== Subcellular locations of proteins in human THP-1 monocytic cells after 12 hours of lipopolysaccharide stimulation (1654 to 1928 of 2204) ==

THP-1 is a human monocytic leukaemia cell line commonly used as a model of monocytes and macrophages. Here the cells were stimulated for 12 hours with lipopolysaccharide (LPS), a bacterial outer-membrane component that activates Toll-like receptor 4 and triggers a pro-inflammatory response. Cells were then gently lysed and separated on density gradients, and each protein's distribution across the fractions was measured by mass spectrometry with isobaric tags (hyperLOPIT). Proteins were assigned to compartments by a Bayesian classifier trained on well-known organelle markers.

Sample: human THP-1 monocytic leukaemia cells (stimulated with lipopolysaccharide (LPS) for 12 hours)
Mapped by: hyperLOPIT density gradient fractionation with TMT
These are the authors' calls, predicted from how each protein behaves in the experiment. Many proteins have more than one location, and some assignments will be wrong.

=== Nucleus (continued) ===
NCL Nucleolin
NFKB1 Nuclear factor NF-kappa-B p105 subunit
NFX1 Transcriptional repressor NF-X1
NMT1 Glycylpeptide N-tetradecanoyltransferase 1 [UniProt gives cytoplasm and cytosol]
NONO Non-POU domain-containing octamer-binding protein
NOSIP Nitric oxide synthase-interacting protein
NQO1 NAD(P)H dehydrogenase [quinone] 1 [UniProt gives cytoplasm and cytosol]
NSUN5 28S rRNA (cytosine-C(5))-methyltransferase
NUDT21 Cleavage and polyadenylation specificity factor subunit 5
NUP107 Nuclear pore complex protein Nup107
NUP133 Nuclear pore complex protein Nup133
NUP153 Nuclear pore complex protein Nup153
NUP155 Nuclear pore complex protein Nup155
NUP205 Nuclear pore complex protein Nup205
NUP214 Nuclear pore complex protein Nup214
NUP58 Nucleoporin p58/p45
NUP62 Nuclear pore glycoprotein p62
NUP88 Nuclear pore complex protein Nup88
NUP93 Nuclear pore complex protein Nup93
NUP98 Nuclear pore complex protein Nup98-Nup96
NXF1 Nuclear RNA export factor 1
OGT UDP-N-acetylglucosamine--peptide N-acetylglucosaminyltransferase 110 kDa subunit
PA2G4 Proliferation-associated protein 2G4
PABPC4 Polyadenylate-binding protein 4 [UniProt gives cytoplasm]
PAPOLA Poly(A) polymerase alpha
PATL1 Protein PAT1 homolog 1
PAXX Protein PAXX
PBDC1 Protein PBDC1
PCM1 Pericentriolar material 1 protein [UniProt gives cytoplasm and cytoskeleton]
PCNP PEST proteolytic signal-containing nuclear protein
PCYT1A Choline-phosphate cytidylyltransferase A
PDAP1 28 kDa heat- and acid-stable phosphoprotein
PES1 Pescadillo homolog
PHF3 PHD finger protein 3
PHF5A PHD finger-like domain-containing protein 5A
PLRG1 Pleiotropic regulator 1
POLDIP3 Polymerase delta-interacting protein 3
POLR1C DNA-directed RNA polymerases I and III subunit RPAC1
POLR2A DNA-directed RNA polymerase II subunit RPB1
POLR2B DNA-directed RNA polymerase II subunit RPB2
POLR2E DNA-directed RNA polymerases I, II, and III subunit RPABC1
POP1 Ribonucleases P/MRP protein subunit POP1
PPIG Peptidyl-prolyl cis-trans isomerase G
PPIL1 Peptidyl-prolyl cis-trans isomerase-like 1
PRPF19 Pre-mRNA-processing factor 19
PRPF3 U4/U6 small nuclear ribonucleoprotein Prp3
PRPF31 U4/U6 small nuclear ribonucleoprotein Prp31
PRPF38B Pre-mRNA-splicing factor 38B
PRPF40A Pre-mRNA-processing factor 40 homolog A
PRPF6 Pre-mRNA-processing factor 6
PRPF8 Pre-mRNA-processing-splicing factor 8
PSPC1 Paraspeckle component 1
PTBP1 Polypyrimidine tract-binding protein 1
PTBP3 Polypyrimidine tract-binding protein 3
PUF60 Poly(U)-binding-splicing factor PUF60
PUM3 Pumilio homolog 3
PURA Transcriptional activator protein Pur-alpha
PYM1 Partner of Y14 and mago
RACGAP1 Rac GTPase-activating protein 1
RAE1 mRNA export factor RAE1
RALY RNA-binding protein Raly
RANGAP1 Ran GTPase-activating protein 1
RBBP4 Histone-binding protein RBBP4
RBBP7 Histone-binding protein RBBP7
RBM10 RNA-binding protein 10
RBM14 RNA-binding protein 14
RBM15 RNA-binding protein 15
RBM22 Pre-mRNA-splicing factor RBM22
RBM25 RNA-binding protein 25
RBM27 RNA-binding protein 27
RBM3 RNA-binding protein 3
RBM33 RNA-binding protein 33
RBM39 RNA-binding protein 39
RCOR1 REST corepressor 1
RFC3 Replication factor C subunit 3
RFC4 Replication factor C subunit 4
RFC5 Replication factor C subunit 5
RICTOR Rapamycin-insensitive companion of mTOR [UniProt gives cell membrane and endoplasmic reticulum]
RNF20 E3 ubiquitin-protein ligase BRE1A
RNF213 E3 ubiquitin-protein ligase RNF213 [UniProt gives cytoplasm and cytosol]
RNF40 E3 ubiquitin-protein ligase BRE1B
RNGTT mRNA-capping enzyme
RNPS1 RNA-binding protein with serine-rich domain 1
RPA1 Replication protein A 70 kDa DNA-binding subunit
RPAP3 RNA polymerase II-associated protein 3
RPF2 Ribosome production factor 2 homolog
RPRD1B Regulation of nuclear pre-mRNA domain-containing protein 1B
RRP15 RRP15-like protein
RSRC2 Arginine/serine-rich coiled-coil protein 2
RTCB RNA-splicing ligase RtcB homolog
RTF2 Replication termination factor 2
RTRAF RNA transcription, translation and transport factor protein
RUVBL2 RuvB-like 2
SAFB Scaffold attachment factor B1
SAMD9 Sterile alpha motif domain-containing protein 9 [UniProt gives cytoplasm]
SAMHD1 Deoxynucleoside triphosphate triphosphohydrolase SAMHD1
SAP18 Histone deacetylase complex subunit SAP18
SARNP SAP domain-containing ribonucleoprotein
SART1 U4/U6.U5 tri-snRNP-associated protein 1
SCAF1 Splicing factor, arginine/serine-rich 19
SCAF11 Protein SCAF11
SCAF4 SR-related and CTD-associated factor 4
SEC13 Protein SEC13 homolog
SEC24A Protein transport protein Sec24A [UniProt gives cytoplasmic vesicle and copii-coated vesicle membrane]
SEC24D Protein transport protein Sec24D [UniProt gives cytoplasmic vesicle and copii-coated vesicle membrane]
SEH1L Nucleoporin SEH1
SEPTIN11 Septin-11 [UniProt gives cytoplasm and cytoskeleton]
SF3A1 Splicing factor 3A subunit 1
SF3A2 Splicing factor 3A subunit 2
SF3A3 Splicing factor 3A subunit 3
SF3B1 Splicing factor 3B subunit 1
SF3B2 Splicing factor 3B subunit 2
SF3B3 Splicing factor 3B subunit 3
SF3B5 Splicing factor 3B subunit 5
SF3B6 Splicing factor 3B subunit 6
SFPQ Splicing factor, proline- and glutamine-rich
SH3BP1 SH3 domain-binding protein 1
SKIC2 Superkiller complex protein 2
SKIC3 Superkiller complex protein 3
SKIC8 Superkiller complex protein 8
SLBP Histone RNA hairpin-binding protein
SLTM SAFB-like transcription modulator
SMN1 Survival motor neuron protein
SMNDC1 Survival of motor neuron-related-splicing factor 30
SMU1 WD40 repeat-containing protein SMU1
SNRNP200 U5 small nuclear ribonucleoprotein 200 kDa helicase
SNRNP70 U1 small nuclear ribonucleoprotein 70 kDa
SNRPA U1 small nuclear ribonucleoprotein A
SNRPA1 U2 small nuclear ribonucleoprotein A'
SNRPB Small nuclear ribonucleoprotein-associated proteins B and B'
SNRPB2 U2 small nuclear ribonucleoprotein B''
SNRPD2 Small nuclear ribonucleoprotein Sm D2
SNRPD3 Small nuclear ribonucleoprotein Sm D3
SNW1 SNW domain-containing protein 1
SORD Sorbitol dehydrogenase [UniProt gives mitochondrion and cell projection]
SRP14 Signal recognition particle 14 kDa protein [UniProt gives cytoplasm]
SRP68 Signal recognition particle subunit SRP68
SRP72 Signal recognition particle subunit SRP72 [UniProt gives cytoplasm and endoplasmic reticulum]
SRRM1 Serine/arginine repetitive matrix protein 1
SRRM2 Serine/arginine repetitive matrix protein 2
SRRT Serrate RNA effector molecule homolog
SRSF1 Serine/arginine-rich splicing factor 1
SRSF3 Serine/arginine-rich splicing factor 3
SRSF5 Serine/arginine-rich splicing factor 5
SRSF6 Serine/arginine-rich splicing factor 6
SRSF7 Serine/arginine-rich splicing factor 7
SRSF9 Serine/arginine-rich splicing factor 9
SSRP1 FACT complex subunit SSRP1
SUB1 Activated RNA polymerase II transcriptional coactivator p15
SUN2 SUN domain-containing protein 2
SUPT16H FACT complex subunit SPT16
SUPT6H Transcription elongation factor SPT6
SYMPK Symplekin
TAF15 TATA-binding protein-associated factor 2N
TARDBP TAR DNA-binding protein 43
TBL1XR1 F-box-like/WD repeat-containing protein TBL1XR1
TCEA1 Transcription elongation factor A protein 1
THOC1 THO complex subunit 1
THOC2 THO complex subunit 2
THOC5 THO complex subunit 5
THOC6 THO complex subunit 6
THRAP3 Thyroid hormone receptor-associated protein 3
THYN1 Thymocyte nuclear protein 1
TNKS1BP1 182 kDa tankyrase-1-binding protein
TOE1 Target of EGR1 protein 1
TOMM34 Mitochondrial import receptor subunit TOM34 [UniProt gives cytoplasm and mitochondrion]
TONSL Tonsoku-like protein
TPP2 Tripeptidyl-peptidase 2
TPR Nucleoprotein TPR
TRIM28 Transcription intermediary factor 1-beta
TRIM56 E3 ubiquitin-protein ligase TRIM56 [UniProt gives cytoplasm]
TRIR Telomerase RNA component interacting RNase
TRMT2A tRNA (uracil-5-)-methyltransferase homolog A [UniProt gives cytoplasm and cytosol]
TRRAP Transformation/transcription domain-associated protein
TSPYL5 Testis-specific Y-encoded-like protein 5
TUBG1 Tubulin gamma-1 chain [UniProt gives cytoplasm and cytoskeleton]
TUBGCP3 Gamma-tubulin complex component 3 [UniProt gives cytoplasm and cytoskeleton]
U2AF1 Splicing factor U2AF 35 kDa subunit
U2AF2 Splicing factor U2AF 65 kDa subunit
UBAP2 Ubiquitin-associated protein 2
UBAP2L Ubiquitin-associated protein 2-like
UBE2I SUMO-conjugating enzyme UBC9
USP10 Ubiquitin carboxyl-terminal hydrolase 10
USP39 Ubiquitin carboxyl-terminal hydrolase 39
UTP23 rRNA-processing protein UTP23 homolog
VIM Vimentin
WBP11 WW domain-binding protein 11
WDFY4 WD repeat- and FYVE domain-containing protein 4 [UniProt gives early endosome and endoplasmic reticulum]
WDR37 WD repeat-containing protein 37
WDR5 WD repeat-containing protein 5
WTAP Pre-mRNA-splicing regulator WTAP
XAB2 Pre-mRNA-splicing factor SYF1
XPO5 Exportin-5
XRCC5 X-ray repair cross-complementing protein 5
XRCC6 X-ray repair cross-complementing protein 6
XRN1 5'-3' exoribonuclease 1 [UniProt gives cytoplasm]
XRN2 5'-3' exoribonuclease 2
YBX1 Y-box-binding protein 1
ZC3H11A Zinc finger CCCH domain-containing protein 11A
ZC3H4 Zinc finger CCCH domain-containing protein 4
ZNF207 BUB3-interacting and GLEBS motif-containing protein ZNF207
ZNF598 E3 ubiquitin-protein ligase ZNF598 [UniProt gives cytoplasm and cytosol]

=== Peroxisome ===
ABCD1 ATP-binding cassette sub-family D member 1
ABCD3 ATP-binding cassette sub-family D member 3
ACAA1 3-ketoacyl-CoA thiolase, peroxisomal
ACOT1 Acyl-coenzyme A thioesterase 1 [UniProt gives cytoplasm and cytosol]
ACOT8 Acyl-coenzyme A thioesterase 8
ACOX1 Peroxisomal acyl-coenzyme A oxidase 1
ACOX3 Peroxisomal acyl-coenzyme A oxidase 3
AGPS Alkyldihydroxyacetonephosphate synthase, peroxisomal
ATAD1 Outer mitochondrial transmembrane helix translocase
ATP5MC2 ATP synthase F(0) complex subunit C2, mitochondrial [UniProt gives mitochondrion]
DECR2 Peroxisomal 2,4-dienoyl-CoA reductase [(3E)-enoyl-CoA-producing]
DHRS4 Dehydrogenase/reductase SDR family member 4
EHHADH Peroxisomal bifunctional enzyme
FAR1 Fatty acyl-CoA reductase 1
FAR2 Fatty acyl-CoA reductase 2
GNPAT Dihydroxyacetone phosphate acyltransferase
GSTK1 Glutathione S-transferase kappa 1
HACL1 2-hydroxyacyl-CoA lyase 1
HSD17B4 Peroxisomal multifunctional enzyme type 2
HSDL2 Hydroxysteroid dehydrogenase-like protein 2
LONP2 Lon protease homolog 2, peroxisomal
MIEF1 Mitochondrial dynamics protein MIEF1 [UniProt gives mitochondrion]
MRPL43 Large ribosomal subunit protein mL43 [UniProt gives mitochondrion]
MTFMT Methionyl-tRNA formyltransferase, mitochondrial [UniProt gives mitochondrion]
PECR Peroxisomal trans-2-enoyl-CoA reductase
PEX11B Peroxisomal membrane protein 11B
PEX13 Peroxisomal membrane protein PEX13
PEX14 Peroxisomal membrane protein PEX14
PEX16 Peroxisomal membrane protein PEX16
PEX3 Peroxisomal biogenesis factor 3
PIPOX Peroxisomal sarcosine oxidase
PTGR3 Prostaglandin reductase 3
RPUSD4 Pseudouridylate synthase RPUSD4, mitochondrial [UniProt gives mitochondrion and nucleus]
SIRT5 NAD-dependent protein deacylase sirtuin-5, mitochondrial [UniProt gives mitochondrion and cytoplasm]
TMEM135 Transmembrane protein 135
TRABD TraB domain-containing protein
TYSND1 Peroxisomal leader peptide-processing protease

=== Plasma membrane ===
ABHD17A Alpha/beta hydrolase domain-containing protein 17A
ABI2 Abl interactor 2
ABR Active breakpoint cluster region-related protein [UniProt gives cell projection and dendritic spine]
ADAP1 Arf-GAP with dual PH domain-containing protein 1 [UniProt gives nucleus and cytoplasm]
ADCY9 Adenylate cyclase type 9
ADGRA2 Adhesion G protein-coupled receptor A2
AFDN Afadin
AHCYL1 S-adenosylhomocysteine hydrolase-like protein 1
AKT1S1 Proline-rich AKT1 substrate 1 [UniProt gives cytoplasm and cytosol]
ALCAM CD166 antigen
ANPEP Aminopeptidase N
APBB1IP Amyloid beta A4 precursor protein-binding family B member 1-interacting protein
ARHGAP18 Rho GTPase-activating protein 18 [UniProt gives cytoplasm]
ATP1A1 Sodium/potassium-transporting ATPase subunit alpha-1
ATP2B1 Plasma membrane calcium-transporting ATPase 1
ATP2B4 Plasma membrane calcium-transporting ATPase 4
ATP6V1B2 V-type proton ATPase subunit B, brain isoform
BCAM Basal cell adhesion molecule
BCR Breakpoint cluster region protein [UniProt gives postsynaptic density and cell projection]
BEGAIN Brain-enriched guanylate kinase-associated protein [UniProt gives cytoplasm and membrane]
BST1 ADP-ribosyl cyclase/cyclic ADP-ribose hydrolase 2
BTN2A1 Butyrophilin subfamily 2 member A1
C16orf54 Transmembrane protein C16orf54
C1orf21 Uncharacterized protein C1orf21
C2CD5 C2 domain-containing protein 5
CALCOCO2 Calcium-binding and coiled-coil domain-containing protein 2 [UniProt gives cytoplasm and perinuclear region]
CCDC50 Coiled-coil domain-containing protein 50 [UniProt gives cytoplasm]
CCNYL1 Cyclin-Y-like protein 1
CCR1 C-C chemokine receptor type 1
CD109 CD109 antigen
CD151 CD151 antigen
CD33 Myeloid cell surface antigen CD33
CD44 CD44 antigen
CD46 Membrane cofactor protein [UniProt gives cytoplasmic vesicle and secretory vesicle]
CD59 CD59 glycoprotein
CD70 CD70 antigen